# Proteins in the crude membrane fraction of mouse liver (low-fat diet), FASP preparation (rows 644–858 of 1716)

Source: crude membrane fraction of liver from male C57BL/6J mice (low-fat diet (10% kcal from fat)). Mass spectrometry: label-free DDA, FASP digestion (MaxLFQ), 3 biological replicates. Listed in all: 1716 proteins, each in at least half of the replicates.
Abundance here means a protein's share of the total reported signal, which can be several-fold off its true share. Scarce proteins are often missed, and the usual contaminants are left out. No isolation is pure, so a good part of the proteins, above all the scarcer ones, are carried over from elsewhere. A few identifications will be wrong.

| Rank | Symbol | Accession | Description | Amount (%) |
| --- | --- | --- | --- | --- |
| 644 | Ap1b1 | O35643 | AP-1 complex subunit beta-1 | 0.027 |
| 645 | Rplp1 | P47955 | Large ribosomal subunit protein P1 | 0.027 |
| 646 | Ceacam1 | P31809 | Cell adhesion molecule CEACAM1 | 0.027 |
| 647 | Ndufb8 | Q9D6J5 | NADH dehydrogenase [ubiquinone] 1 beta subcomplex subunit 8, mitochondrial | 0.027 |
| 648 | Ttc36 | Q8VBW8 | Tetratricopeptide repeat protein 36 | 0.027 |
| 649 | Sntb1 | Q99L88 | Beta-1-syntrophin | 0.027 |
| 650 | Hnrnpl | Q8R081 | Heterogeneous nuclear ribonucleoprotein L | 0.027 |
| 651 | Gcdh | Q60759 | Glutaryl-CoA dehydrogenase, mitochondrial | 0.027 |
| 652 | Ndufaf2 | Q59J78 | NADH dehydrogenase [ubiquinone] 1 alpha subcomplex assembly factor 2 | 0.027 |
| 653 | Dnajc3 | Q91YW3 | DnaJ homolog subfamily C member 3 | 0.027 |
| 654 | Ces2e | Q8BK48 | Pyrethroid hydrolase Ces2e | 0.027 |
| 655 | Pnpo | Q91XF0 | Pyridoxine-5'-phosphate oxidase | 0.027 |
| 656 | Mtdh | Q80WJ7 | Protein LYRIC | 0.027 |
| 657 | Nomo1 | Q6GQT9 | BOS complex subunit NOMO1 | 0.026 |
| 658 | Atp5mj | P56379 | ATP synthase F(0) complex subunit j, mitochondrial | 0.026 |
| 659 | Psme2 | P97372 | Proteasome activator complex subunit 2 | 0.026 |
| 660 | Ttpa | Q8BWP5 | Alpha-tocopherol transfer protein | 0.026 |
| 661 | Psmb5 | O55234 | Proteasome subunit beta type-5 | 0.026 |
| 662 | Ces2a | Q8QZR3 | Pyrethroid hydrolase Ces2a | 0.026 |
| 663 | Nqo2 | Q9JI75 | Ribosyldihydronicotinamide dehydrogenase [quinone] | 0.026 |
| 664 | Copb2 | O55029 | Coatomer subunit beta' | 0.026 |
| 665 | Vdac3 | Q60931 | Non-selective voltage-gated ion channel VDAC3 | 0.026 |
| 666 | Atox1 | O08997 | Copper transport protein ATOX1 | 0.026 |
| 667 | Ces1c | P23953 | Carboxylesterase 1C | 0.026 |
| 668 | Ddx3x | Q62167 | ATP-dependent RNA helicase DDX3X | 0.026 |
| 669 | H6pd | Q8CFX1 | GDH/6PGL endoplasmic bifunctional protein | 0.026 |
| 670 | Psmc1 | P62192 | 26S proteasome regulatory subunit 4 | 0.026 |
| 671 | Psmc6 | P62334 | 26S proteasome regulatory subunit 10B | 0.026 |
| 672 | Anpep | P97449 | Aminopeptidase N | 0.025 |
| 673 | Nit1 | Q8VDK1 | Deaminated glutathione amidase | 0.025 |
| 674 | Gclc | P97494 | Glutamate--cysteine ligase catalytic subunit | 0.025 |
| 675 | Acad9 | Q8JZN5 | Complex I assembly factor ACAD9, mitochondrial | 0.025 |
| 676 | Ndufb9 | Q9CQJ8 | NADH dehydrogenase [ubiquinone] 1 beta subcomplex subunit 9 | 0.025 |
| 677 | Pmm2 | Q9Z2M7 | Phosphomannomutase 2 | 0.025 |
| 678 | Cltb | Q6IRU5 | Clathrin light chain B | 0.025 |
| 679 | Ncl | P09405 | Nucleolin | 0.025 |
| 680 | Arf5 | P84084 | ADP-ribosylation factor 5 | 0.025 |
| 681 | Kyat3 | Q71RI9 | Kynurenine--oxoglutarate transaminase 3 | 0.025 |
| 682 | Hsd17b2 | P51658 | Estradiol 17-beta-dehydrogenase 2 | 0.025 |
| 683 | Arpc2 | Q9CVB6 | Actin-related protein 2/3 complex subunit 2 | 0.025 |
| 684 | Hpx | Q91X72 | Hemopexin | 0.025 |
| 685 | Rab11b | P46638 | Ras-related protein Rab-11B | 0.025 |
| 686 | Pdzk1 | Q9JIL4 | Na(+)/H(+) exchange regulatory cofactor NHE-RF3 | 0.025 |
| 687 | Ppa2 | Q91VM9 | Inorganic pyrophosphatase 2, mitochondrial | 0.025 |
| 688 | H2-K1 | P01901 | H-2 class I histocompatibility antigen, K-B alpha chain | 0.025 |
| 689 | Ugt1a9 | Q62452 | UDP-glucuronosyltransferase 1A9 | 0.025 |
| 690 | Sec22b | O08547 | Vesicle-trafficking protein SEC22b | 0.025 |
| 691 | B2m | P01887 | Beta-2-microglobulin | 0.025 |
| 692 | Cdc42 | P60766 | Cell division control protein 42 homolog | 0.025 |
| 693 | Gsta4 | P24472 | Glutathione S-transferase A4 | 0.025 |
| 694 | Kars1 | Q99MN1 | Lysine--tRNA ligase | 0.025 |
| 695 | Sult2a8 | Q8BGL3 | Sulfotransferase 2A8 | 0.025 |
| 696 | Gckr | Q91X44 | Glucokinase regulatory protein | 0.024 |
| 697 | Mrpl41 | Q9CQN7 | Large ribosomal subunit protein mL41 | 0.024 |
| 698 | Cap1 | P40124 | Adenylyl cyclase-associated protein 1 | 0.024 |
| 699 | Psmd9 | Q9CR00 | 26S proteasome non-ATPase regulatory subunit 9 | 0.024 |
| 700 | Slc25a10 | Q9QZD8 | Mitochondrial dicarboxylate carrier | 0.024 |
| 701 | Ociad2 | Q9D8W7 | OCIA domain-containing protein 2 | 0.024 |
| 702 | Rps16 | P14131 | Small ribosomal subunit protein uS9 | 0.024 |
| 703 | Hsd17b12 | O70503 | Very-long-chain 3-oxoacyl-CoA reductase | 0.024 |
| 704 | Hsd3b3 | P26150 | 3 beta-hydroxysteroid dehydrogenase/Delta 5-->4-isomerase type 3 | 0.024 |
| 705 | Ganab | Q8BHN3 | Neutral alpha-glucosidase AB | 0.024 |
| 706 | Rars1 | Q9D0I9 | Arginine--tRNA ligase, cytoplasmic | 0.024 |
| 707 | Slc16a1 | P53986 | Monocarboxylate transporter 1 | 0.024 |
| 708 | Hnrnpu | Q8VEK3 | Heterogeneous nuclear ribonucleoprotein U | 0.024 |
| 709 | Acad8 | Q9D7B6 | Isobutyryl-CoA dehydrogenase, mitochondrial | 0.024 |
| 710 | Tpt1 | P63028 | Translationally-controlled tumor protein | 0.024 |
| 711 | Hnrnph2 | P70333 | Heterogeneous nuclear ribonucleoprotein H2 | 0.024 |
| 712 | Prodh | Q9WU79 | Proline dehydrogenase 1, mitochondrial | 0.024 |
| 713 | Capzb | P47757 | F-actin-capping protein subunit beta | 0.024 |
| 714 | Psmd3 | P14685 | 26S proteasome non-ATPase regulatory subunit 3 | 0.024 |
| 715 | Lamp2 | P17047 | Lysosome-associated membrane glycoprotein 2 | 0.024 |
| 716 | Faah | O08914 | Fatty-acid amide hydrolase 1 | 0.023 |
| 717 | Stip1 | Q60864 | Stress-induced-phosphoprotein 1 | 0.023 |
| 718 | Hsdl2 | Q2TPA8 | Hydroxysteroid dehydrogenase-like protein 2 | 0.023 |
| 719 | Slco1a1 | Q9QXZ6 | Solute carrier organic anion transporter family member 1A1 | 0.023 |
| 720 | Hyou1 | Q9JKR6 | Hypoxia up-regulated protein 1 | 0.023 |
| 721 | Sar1b | Q9CQC9 | Small COPII coat GTPase SAR1B | 0.023 |
| 722 | Rab18 | P35293 | Ras-related protein Rab-18 | 0.023 |
| 723 | Slc4a1 | P04919 | Band 3 anion transport protein | 0.023 |
| 724 | Mix23 | Q8R3Q6 | Protein MIX23 | 0.023 |
| 725 | Cyp3a13 | Q64464 | Cytochrome P450 3A13 | 0.023 |
| 726 | Gls2 | Q571F8 | Glutaminase liver isoform, mitochondrial | 0.023 |
| 727 | Mlycd | Q99J39 | Malonyl-CoA decarboxylase, mitochondrial | 0.023 |
| 728 | Tmem258 | P61166 | Dolichyl-diphosphooligosaccharide--protein glycosyltransferase subunit TMEM258 | 0.023 |
| 729 | Rab14 | Q91V41 | Ras-related protein Rab-14 | 0.023 |
| 730 | Skp1 | Q9WTX5 | S-phase kinase-associated protein 1 | 0.023 |
| 731 | Stbd1 | Q8C7E7 | Starch-binding domain-containing protein 1 | 0.023 |
| 732 | Phyhd1 | Q9DB26 | Phytanoyl-CoA dioxygenase domain-containing protein 1 | 0.023 |
| 733 | Tpm3 | P21107 | Tropomyosin alpha-3 chain | 0.023 |
| 734 | Ddx5 | Q61656 | Probable ATP-dependent RNA helicase DDX5 | 0.022 |
| 735 | Rab5c | P35278 | Ras-related protein Rab-5C | 0.022 |
| 736 | Cnpy2 | Q9QXT0 | Protein canopy homolog 2 | 0.022 |
| 737 | Cyp4a12a | Q91WL5 | Cytochrome P450 4A12A | 0.022 |
| 738 | Mccc1 | Q99MR8 | Methylcrotonoyl-CoA carboxylase subunit alpha, mitochondrial | 0.022 |
| 739 | Fgb | Q8K0E8 | Fibrinogen beta chain | 0.022 |
| 740 | Actr2 | P61161 | Actin-related protein 2 | 0.022 |
| 741 | Naprt | Q8CC86 | Nicotinate phosphoribosyltransferase | 0.022 |
| 742 | Ccs | Q9WU84 | Copper chaperone for superoxide dismutase | 0.022 |
| 743 | Psmb2 | Q9R1P3 | Proteasome subunit beta type-2 | 0.022 |
| 744 | Gldc | Q91W43 | Glycine dehydrogenase (decarboxylating), mitochondrial | 0.022 |
| 745 | Lypla1 | P97823 | Acyl-protein thioesterase 1 | 0.022 |
| 746 | Mgll | O35678 | Monoglyceride lipase | 0.022 |
| 747 | Cmpk1 | Q9DBP5 | UMP-CMP kinase | 0.021 |
| 748 | Scamp1 | Q8K021 | Secretory carrier-associated membrane protein 1 | 0.021 |
| 749 | Vwa8 | Q8CC88 | von Willebrand factor A domain-containing protein 8 | 0.021 |
| 750 | Rpl32 | P62911 | Large ribosomal subunit protein eL32 | 0.021 |
| 751 | Trap1 | Q9CQN1 | Heat shock protein 75 kDa, mitochondrial | 0.021 |
| 752 | Cpq | Q9WVJ3 | Carboxypeptidase Q | 0.021 |
| 753 | Txnrd1 | Q9JMH6 | Thioredoxin reductase 1, cytoplasmic | 0.021 |
| 754 | Hibch | Q8QZS1 | 3-hydroxyisobutyryl-CoA hydrolase, mitochondrial | 0.021 |
| 755 | Gng5 | Q80SZ7 | Guanine nucleotide-binding protein G(I)/G(S)/G(O) subunit gamma-5 | 0.021 |
| 756 | Crat | P47934 | Carnitine O-acetyltransferase | 0.021 |
| 757 | Coq7 | P97478 | NADPH-dependent 3-demethoxyubiquinone 3-hydroxylase, mitochondrial | 0.021 |
| 758 | Adss1 | P28650 | Adenylosuccinate synthetase isozyme 1 | 0.021 |
| 759 | Fabp4 | P04117 | Fatty acid-binding protein, adipocyte | 0.021 |
| 760 | Akr1d1 | Q8VCX1 | Aldo-keto reductase family 1 member D1 | 0.021 |
| 761 | Manf | Q9CXI5 | Mesencephalic astrocyte-derived neurotrophic factor | 0.021 |
| 762 | Ywhah | P68510 | 14-3-3 protein eta | 0.021 |
| 763 | Sec31a | Q3UPL0 | Protein transport protein Sec31A | 0.021 |
| 764 | Cyp2c37 | P56654 | Cytochrome P450 2C37 | 0.021 |
| 765 | Ldhd | Q7TNG8 | Probable D-lactate dehydrogenase, mitochondrial | 0.021 |
| 766 | Cenpv | Q9CXS4 | Centromere protein V | 0.021 |
| 767 | Clu | Q06890 | Clusterin | 0.021 |
| 768 | Etf1 | Q8BWY3 | Eukaryotic peptide chain release factor subunit 1 | 0.021 |
| 769 | Sec14l4 | Q8R0F9 | SEC14-like protein 4 | 0.02 |
| 770 | Hp | Q61646 | Haptoglobin | 0.02 |
| 771 | Eif4h | Q9WUK2 | Eukaryotic translation initiation factor 4H | 0.02 |
| 772 | Scpep1 | Q920A5 | Retinoid-inducible serine carboxypeptidase | 0.02 |
| 773 | Rdh11 | Q9QYF1 | Retinol dehydrogenase 11 | 0.02 |
| 774 | Fkbp1a | P26883 | Peptidyl-prolyl cis-trans isomerase FKBP1A | 0.02 |
| 775 | Pvalb | P32848 | Parvalbumin alpha | 0.02 |
| 776 | Echdc2 | Q3TLP5 | Enoyl-CoA hydratase domain-containing protein 2, mitochondrial | 0.02 |
| 777 | Rpl37a | P61514 | Large ribosomal subunit protein eL43 | 0.02 |
| 778 | Des | P31001 | Desmin | 0.02 |
| 779 | Itgb1 | P09055 | Integrin beta-1 | 0.02 |
| 780 | Flnb | Q80X90 | Filamin-B | 0.02 |
| 781 | Galk1 | Q9R0N0 | Galactokinase | 0.02 |
| 782 | Ociad1 | Q9CRD0 | OCIA domain-containing protein 1 | 0.02 |
| 783 | Cyp2d11 | P24457 | Cytochrome P450 2D11 | 0.02 |
| 784 | Sec62 | Q8BU14 | Translocation protein SEC62 | 0.02 |
| 785 | Aox3 | G3X982 | Aldehyde oxidase 3 | 0.02 |
| 786 | A1cf | Q5YD48 | APOBEC1 complementation factor | 0.019 |
| 787 | Npm1 | Q61937 | Nucleophosmin | 0.019 |
| 788 | Rmdn3 | Q3UJU9 | Regulator of microtubule dynamics protein 3 | 0.019 |
| 789 | Atic | Q9CWJ9 | Bifunctional purine biosynthesis protein ATIC | 0.019 |
| 790 | Adhfe1 | Q8R0N6 | Hydroxyacid-oxoacid transhydrogenase, mitochondrial | 0.019 |
| 791 | Gng12 | Q9DAS9 | Guanine nucleotide-binding protein G(I)/G(S)/G(O) subunit gamma-12 | 0.019 |
| 792 | Ahsg | P29699 | Alpha-2-HS-glycoprotein | 0.019 |
| 793 | Arhgdia | Q99PT1 | Rho GDP-dissociation inhibitor 1 | 0.019 |
| 794 | Tpm4 | Q6IRU2 | Tropomyosin alpha-4 chain | 0.019 |
| 795 | Clybl | Q8R4N0 | Citramalyl-CoA lyase, mitochondrial | 0.019 |
| 796 | Pbld2 | Q9CXN7 | Phenazine biosynthesis-like domain-containing protein 2 | 0.019 |
| 797 | Abcb4 | P21440 | Phosphatidylcholine translocator ABCB4 | 0.019 |
| 798 | Ctnna1 | P26231 | Catenin alpha-1 | 0.019 |
| 799 | Ywhab | Q9CQV8 | 14-3-3 protein beta/alpha | 0.019 |
| 800 | Aqp1 | Q02013 | Aquaporin-1 | 0.019 |
| 801 | Glo1 | Q9CPU0 | Lactoylglutathione lyase | 0.019 |
| 802 | Psmd12 | Q9D8W5 | 26S proteasome non-ATPase regulatory subunit 12 | 0.019 |
| 803 | Aimp2 | Q8R010 | Aminoacyl tRNA synthase complex-interacting multifunctional protein 2 | 0.019 |
| 804 | Anp32a | O35381 | Acidic leucine-rich nuclear phosphoprotein 32 family member A | 0.019 |
| 805 | Tpm1 | P58771 | Tropomyosin alpha-1 chain | 0.019 |
| 806 | Hnrnpm | Q9D0E1 | Heterogeneous nuclear ribonucleoprotein M | 0.019 |
| 807 | Man2a1 | P27046 | Alpha-mannosidase 2 | 0.019 |
| 808 | Atp5f1e | P56382 | ATP synthase F(1) complex subunit epsilon, mitochondrial | 0.019 |
| 809 | Lta4h | P24527 | Leukotriene A-4 hydrolase | 0.018 |
| 810 | Pgls | Q9CQ60 | 6-phosphogluconolactonase | 0.018 |
| 811 | Psmb9 | P28076 | Proteasome subunit beta type-9 | 0.018 |
| 812 | Farsb | Q9WUA2 | Phenylalanine--tRNA ligase beta subunit | 0.018 |
| 813 | Hspa1b | P17879 | Heat shock 70 kDa protein 1B | 0.018 |
| 814 | Htatip2 | Q9Z2G9 | Protein HTATIP2 | 0.018 |
| 815 | Coq9 | Q8K1Z0 | Ubiquinone biosynthesis protein COQ9, mitochondrial | 0.018 |
| 816 | Pkm | P52480 | Pyruvate kinase PKM | 0.018 |
| 817 | Capza2 | P47754 | F-actin-capping protein subunit alpha-2 | 0.018 |
| 818 | Cyp2b9 | P12790 | Cytochrome P450 2B9 | 0.018 |
| 819 | Nadk2 | Q8C5H8 | NAD kinase 2, mitochondrial | 0.018 |
| 820 | Xylb | Q3TNA1 | Xylulose kinase | 0.018 |
| 821 | Agpat3 | Q9D517 | 1-acyl-sn-glycerol-3-phosphate acyltransferase gamma | 0.018 |
| 822 | Cndp2 | Q9D1A2 | Cytosolic non-specific dipeptidase | 0.018 |
| 823 | Wdr1 | O88342 | WD repeat-containing protein 1 | 0.018 |
| 824 | Gsr | P47791 | Glutathione reductase, mitochondrial | 0.018 |
| 825 | Rab7a | P51150 | Ras-related protein Rab-7a | 0.018 |
| 826 | Egfr | Q01279 | Epidermal growth factor receptor | 0.018 |
| 827 | Pon1 | P52430 | Serum paraoxonase/arylesterase 1 | 0.018 |
| 828 | Stoml2 | Q99JB2 | Stomatin-like protein 2, mitochondrial | 0.018 |
| 829 | Farsa | Q8C0C7 | Phenylalanine--tRNA ligase alpha subunit | 0.018 |
| 830 | Ppm1a | P49443 | Protein phosphatase 1A | 0.017 |
| 831 | Adrm1 | Q9JKV1 | Proteasomal ubiquitin receptor ADRM1 | 0.017 |
| 832 | Erap1 | Q9EQH2 | Endoplasmic reticulum aminopeptidase 1 | 0.017 |
| 833 | Ppp2r1a | Q76MZ3 | Serine/threonine-protein phosphatase 2A 65 kDa regulatory subunit A alpha isoform | 0.017 |
| 834 | Apmap | Q9D7N9 | Adipocyte plasma membrane-associated protein | 0.017 |
| 835 | Rasip1 | Q3U0S6 | Ras-interacting protein 1 | 0.017 |
| 836 | Pigr | O70570 | Polymeric immunoglobulin receptor | 0.017 |
| 837 | Rbp4 | Q00724 | Retinol-binding protein 4 | 0.017 |
| 838 | Iah1 | Q9DB29 | Isoamyl acetate-hydrolyzing esterase 1 homolog | 0.017 |
| 839 | Vcl | Q64727 | Vinculin | 0.017 |
| 840 | Cox7c | P17665 | Cytochrome c oxidase subunit 7C, mitochondrial | 0.017 |
| 841 | Cfl2 | P45591 | Cofilin-2 | 0.017 |
| 842 | Npc2 | Q9Z0J0 | NPC intracellular cholesterol transporter 2 | 0.017 |
| 843 | Hspa4 | Q61316 | Heat shock 70 kDa protein 4 | 0.017 |
| 844 | Usp14 | Q9JMA1 | Ubiquitin carboxyl-terminal hydrolase 14 | 0.017 |
| 845 | Psmd4 | O35226 | 26S proteasome non-ATPase regulatory subunit 4 | 0.017 |
| 846 | Psmb3 | Q9R1P1 | Proteasome subunit beta type-3 | 0.017 |
| 847 | Actr3 | Q99JY9 | Actin-related protein 3 | 0.017 |
| 848 | Cacybp | Q9CXW3 | Calcyclin-binding protein | 0.017 |
| 849 | Gart | Q64737 | Trifunctional purine biosynthetic protein adenosine-3 | 0.017 |
| 850 | Plg | P20918 | Plasminogen | 0.017 |
| 851 | Ctsb | P10605 | Cathepsin B | 0.017 |
| 852 | Ptges3 | Q9R0Q7 | Prostaglandin E synthase 3 | 0.017 |
| 853 | Gcn1 | E9PVA8 | Stalled ribosome sensor GCN1 | 0.017 |
| 854 | Ces1e | Q64176 | Carboxylesterase 1E | 0.017 |
| 855 | Vps35 | Q9EQH3 | Vacuolar protein sorting-associated protein 35 | 0.017 |
| 856 | Dpyd | Q8CHR6 | Dihydropyrimidine dehydrogenase [NADP(+)] | 0.017 |
| 857 | St13 | Q99L47 | Hsc70-interacting protein | 0.017 |
| 858 | Cbr4 | Q91VT4 | 3-oxoacyl-[acyl-carrier-protein] reductase | 0.017 |